## Daphnia magna APZ42_018875, Putative Ovochymase-2 [A0A164YWG1]

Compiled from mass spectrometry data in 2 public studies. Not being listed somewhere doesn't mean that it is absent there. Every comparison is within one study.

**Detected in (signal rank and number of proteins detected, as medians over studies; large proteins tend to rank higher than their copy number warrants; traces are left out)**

gut — no. 64 of 5000 (1 study)
whole body — no. 120 of 4400 (1 study)
whole organism — no. 500 of 2300 (1 study)